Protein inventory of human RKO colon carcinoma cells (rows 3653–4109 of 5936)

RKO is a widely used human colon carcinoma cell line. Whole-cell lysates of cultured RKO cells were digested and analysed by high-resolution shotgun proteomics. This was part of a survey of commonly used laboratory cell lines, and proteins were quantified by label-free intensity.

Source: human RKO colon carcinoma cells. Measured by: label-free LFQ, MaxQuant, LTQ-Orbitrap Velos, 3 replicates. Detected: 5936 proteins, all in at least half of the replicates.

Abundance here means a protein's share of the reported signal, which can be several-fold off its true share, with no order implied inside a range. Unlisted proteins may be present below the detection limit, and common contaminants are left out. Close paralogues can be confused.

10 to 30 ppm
AAAS; ABCB6; ABLIM1; ACSS2; ACTR10; ADGRE5; AGTRAP; AIDA; AK6; AKAP10; AKAP12; ALCAM; ALG10/ALG10B; ALG11; ALG8; ALKBH8; AMDHD2; AMPD3; ANKS1A; ANKZF1; ANO10; ANO6; AP2S1; ARFIP2; ARHGAP12; ARHGAP29; ARID2.
ARL3; ARMC9; ARRB1; ARSA; ASAP2; ASCC2; ASF1A; ATG16L1; ATG9A; ATP6V0A2; B4DN80 (Peptidyl-prolyl cis-trans isomerase); B4DWA9 (cDNA FLJ57214, highly similar to TBC1 domain family member 22A); BACC1; BLOC1S1; BRD7; BRK1; BRMS1; C3orf38; C9J0X9; CARMIL1; CASP7; CBX6; CBX8; CCDC12; CCDC22; CCDC25; CCNB1.
CD276; CDC45; CDCP1; CDK12; CDK4; CEP170; CEP41; CEP55; CHAF1A; CHAMP1; CHD2; CHD7; CHD8; CHML; CKAP2; CLK3; CLP1; CMIP; CNOT6; CNTNAP1; COA3; COG4; COMMD7; COQ5; CREG1; CUTC; CWF19L1.
CXorf38; CYP51A1; CYTH1; CZIB; DCAF11; DCTN3; DDX28; DDX59; DENND10/DENND10P1; DERL1; DESI1; DHRS4; DHRS7B; DHX34; DIABLO; DIPK2A; DNAJB4; DNAJC1; DNAJC16; DNAJC17; DOCK1; DPH1; DPYSL3; DTNB; DTWD1; EBP; EIF4EBP1.
EMC4; EOGT; EP400; ERAP2; ERBB2; ERCC6L; ERF; ETHE1; EXOSC1; FAM136A; FAM83G; FBXO11; FDFT1; FER; FHIP1B; FKBPL; FLCN; FLYWCH2; FMNL3; FNBP1L; FNBP4; FRG1; FTO; GALNT7; GDAP2; GDPGP1; GGA1.
GGPS1; GIGYF1; GINS4; GK/GK3; GLMN; GLT8D1; GNAQ; GNG12; GOLGA7; GOLPH3; GOSR1; GOSR2; GPAT4; GRAMD4; GSK3A; GSPT2; GTF2H4; GTPBP6; HEATR5A; HIBCH; HIKESHI; HMG20A; HMGN5; HSBP1; HSDL1; HSPBP1; IBTK.
ICAM1; IFI35; IFT27; IMPACT; INF2; INO80; INPP4A; INPP5K; INTS6; IQSEC1; IRAK1; ITCH; ITGAV; ITPR1; KAT2A; KAT6A; KEAP1; KGD4; KHDC4; KHNYN; KIF15; KIF20A; KIF21A; KIF2C; KIFAP3; KLC4; KTI12.
LAMB1; LAMP1; LEMD2; LONP2; LPIN3; LRRC1; LRRC14; LRRC8A; LRRC8E; LSM1; LSM6; MAGED2; MAN1A2; MAP3K20; MAP3K7; MAP4K4; MEAK7; MEF2D; METTL8; MGA; MIA2; MICAL3; MIDEAS; MINDY3; MPDU1; MPG; MPHOSPH8.
MRM3; MRPL11; MRPL17; MRPL22; MRPL28; MRPL55; MRPS15; MRPS2; MT-ATP8; MTFMT; MTR; MTX3; MYD88; MYLK; MYO5B; NAF1; NAT1; NBEAL1; NCAPG2; NCEH1; NCK1; NCS1; NDC1; NDUFA12; NDUFAF7; NDUFB6; NDUFS6.
NDUFV2; NEDD1; NFYA; NGLY1; NHERF2; NIPBL; NLRX1; NOSIP; NPC2; NR2C2AP; NRAS; NRDE2; NSD3; NSMCE3; NUDT16; NUDT8; ODR4; OGFOD3; OMA1; ORC1; OXA1L; PACSIN3; PAPSS2; PARL; PARP9; PAWR; PC.
PCIF1; PCNP; PDHX; PEF1; PELO; PEX11B; PFKFB2; PFKFB3; PHACTR4; PHKA2; PHPT1; PIP4K2B; PKN1; PKP4; PLXNB2; PNKD; PNPLA2; PNPLA4; PNPLA6; POFUT2; POLDIP2; POLG2; POLR2G; POLR3D; POLR3H; POM121C; POMP.
POT1; PPIP5K2; PPP1CC; PPP1R2/PPP1R2B; PPP1R21; PPP2R5A; PRDM2; PRIM2; PRUNE1; PSMD10; PTGR2; PTGR3; PTK7; PTMS; PTPRF; PUS3; PYROXD1; QPCTL; QSER1; R3HCC1L; RAB11FIP5; RAB12; RAB43; RAB4A; RAB9A; RABGGTB; RACGAP1.
RALA; RAVER2; RBM17; RC3H1; RCC1L; REEP4; REEP5; RELB; REPS1; RFXANK; RIOX1; RLIG1; RNASEH2A; RNASEH2C; RNASET2; RPRD2; RPS19BP1; RPS29; RPS6KB1; RPTOR; RRAS2; RRM2; RUSF1; SBF1; SCAF11; SCAF8; SEC14L1.
SEC24A; SEC63; SECISBP2L; SEPTIN10; SETD2; SFXN4; SHOC2; SHTN1; SIRT5; SIX4; SKA1; SKA3; SLC25A17; SLC25A19; SLC30A1; SLC30A7; SLC38A1; SLC38A5; SLC44A1; SLC4A7; SLC5A3; SLU7; SMAD4; SMARCA2; SMARCAL1; SMUG1; SNX24.
SPC25; SPECC1; SPIN1; SPNS1; STBD1; STK10; STRIP2; STRN4; STX16; STX18; STX4; STX7; STX8; SUCLG1; SUN2; SYF2; TACC1; TAF7; TAMM41; TANGO6; TBC1D23; TBC1D24; TBCC; TBPL1; TCAF1; TCP11L1; TDP1.
TDP2; TEX2; TGFB1I1; THAP12; TIMM10; TIMM17A; TIMMDC1; TJP2; TK1; TLE3; TMBIM1; TMEM11; TMEM167A; TMEM168; TNFRSF10A; TONSL; TOR3A; TRABD; TRAPPC3; TRIM24; TRMT61B; TRMU; TSC22D4; TSEN2; TTL; TWSG1; TXNIP.
UBE2B; UBL5; UHRF2; UNC119; UNG; UPRT; USE1; USP20; USP22; USP40; VEZT; VIPAS39; VPS36; VPS37B; VPS41; WDR45B; WDR70; WIPI2; YBX3; YLPM1; YTHDF1; ZC3H7B; ZER1; ZGPAT; ZNF830.